Title: Fibrosin-like 1 (Fbrsl1), Mus musculus

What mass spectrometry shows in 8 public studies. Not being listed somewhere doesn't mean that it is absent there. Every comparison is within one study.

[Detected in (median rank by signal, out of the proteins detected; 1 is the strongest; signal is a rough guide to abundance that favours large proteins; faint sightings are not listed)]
cultured microglia — rank 3400 of 7000 (1 study)
embryonic cerebral cortex — rank 3100 of 5300 (1 study)
embryonic stem cells — rank 4200 of 7200 (1 study)
liver sinusoidal endothelial cells — rank 4100 of 6500 (1 study)

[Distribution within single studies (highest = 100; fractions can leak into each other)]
microglia 100, cultured microglia 93, BV-2 cells 12

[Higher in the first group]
mouse embryonic stem cells (E14TG2a) differentiated towards epiblast-like cells | 72 h of epiblast-like cell induction vs untreated | 1.7× (n=4)

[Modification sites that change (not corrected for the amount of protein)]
S148 phosphorylation (E9Q9T0): ULK1/ULK2 double knockout mouse embryonic fibroblasts | HBSS starvation (1 h) vs fed DMEM, in ULK1-re-expressing cells | 1.5× lower (n=5)
S176 phosphorylation (E9Q9T0): mouse embryonic stem cells (E14TG2a) differentiated towards epiblast-like cells | 72 h of epiblast-like cell induction vs untreated | 4.3× lower (n=4)
S34 phosphorylation (A0A0G2JDI2): mouse embryonic stem cells grown in SILAC medium | etoposide (0.5 µM, 4 h) vs untreated | 2.2× lower (n=2)
S783 phosphorylation (A0A0G2JDI2): hippocampus of adult male C57BL/6N mice | pilocarpine-induced status epilepticus vs mock treatment, both 24 h after, diazepam given to both | 1.6× higher (n=4)
T823 phosphorylation (A0A0G2JDI2): hippocampus of adult male C57BL/6N mice | pilocarpine-induced status epilepticus vs mock treatment, both 4 h after, diazepam given to both | 1.5× lower (n=4)
T846 phosphorylation (E9Q9T0): Erk1-knockout, Erk2-null mouse embryonic stem cells expressing analogue-sensitive Erk2 Q103A and inducible cRAF-ErT2 | 4OHT induction of cRAF-ErT2 (2 h) vs non-induced, both with DMSO | 1.4× lower (n=3)
T846 phosphorylation (E9Q9T0): Erk1-knockout, Erk2-null mouse embryonic stem cells expressing analogue-sensitive Erk2 Q103A and inducible cRAF-ErT2 | 1-NM-PP1 vs DMSO pretreatment, both with 4OHT induction | 1.6× higher (n=3)